# Bos taurus EXOC4 EXOC4 protein [A6QLD1]

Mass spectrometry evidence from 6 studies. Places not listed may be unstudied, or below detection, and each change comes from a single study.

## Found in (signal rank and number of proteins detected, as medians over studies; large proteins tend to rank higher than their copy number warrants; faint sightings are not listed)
* arcuate nucleus | rank 750 of 4300 (1 study)
* kidney | rank 1300 of 5200 (1 study)
* granulosa cells | rank 1200 of 4100 (1 study)
* anterior pituitary | rank 1700 of 3800 (1 study)
* testis | rank 2000 of 4400 (1 study)
* myoblasts | rank 2900 of 4800 (1 study)